OPG133 – Early transcription factor 82 kDa subunit in Vaccinia virus

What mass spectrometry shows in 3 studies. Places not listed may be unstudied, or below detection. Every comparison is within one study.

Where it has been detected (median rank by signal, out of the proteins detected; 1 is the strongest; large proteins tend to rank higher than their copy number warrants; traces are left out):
• HFFF-TERT fibroblasts (Homo sapiens with Vaccinia virus)	#700 of 6500 (2 studies, 380 to 1000)
• THP-1 macrophages (Homo sapiens with Vaccinia virus)	#1100 of 7200 (1 study)

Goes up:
• vaccinia virus 4 h vs 18 h mock [human HFFF-TERT fibroblasts]: 1.6-fold (n=3)
• vaccinia virus 6 h vs 18 h mock [human HFFF-TERT fibroblasts]: 4.3-fold (n=3)
• vaccinia virus 8 h vs 18 h mock [human HFFF-TERT fibroblasts]: 9-fold (n=3)
• vaccinia virus 12 h vs 18 h mock [human HFFF-TERT fibroblasts]: 19-fold (n=3); this study has 3 more such comparisons
• MVA infection (2 h) vs mock-infected [human HFFF-TERT telomerase-immortalised foreskin fibroblasts]: 5.3-fold (n=2)
• MVA infection (4 h) vs mock-infected [human HFFF-TERT telomerase-immortalised foreskin fibroblasts]: 6.7-fold (n=2)
• MVA infection (8 h) vs mock-infected [human HFFF-TERT telomerase-immortalised foreskin fibroblasts]: 10-fold (n=2)
• MVA infection (12 h) vs mock-infected [human HFFF-TERT telomerase-immortalised foreskin fibroblasts]: 13-fold (n=2); this study has 2 more such comparisons
• vvDD-IL15 vaccinia virus infection vs mock [human PANC-1 pancreatic carcinoma cells]: 3.9-fold (n=4)
• vvDD-IL2 vaccinia virus infection vs mock [human PANC-1 pancreatic carcinoma cells]: 2.9-fold (n=4)
• MVA infection (4 h) vs mock-infected (4 h) [PMA-differentiated human THP-1 macrophages]: 40-fold (n=2)
• MVA infection (12 h) vs mock-infected (12 h) [PMA-differentiated human THP-1 macrophages]: 93-fold (n=2)
• MVA infection with cytosine arabinoside (12 h) vs mock-infected (12 h) [PMA-differentiated human THP-1 macrophages]: 61-fold (n=2)
• heat-inactivated MVA (12 h) vs mock-infected (12 h) [PMA-differentiated human THP-1 macrophages]: 22-fold (n=2)

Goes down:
• MG132 (from 2 h after infection) vs no MG132, in vaccinia virus infection at 12 h [human HFFF-TERT fibroblasts]: 2.8-fold (n=3)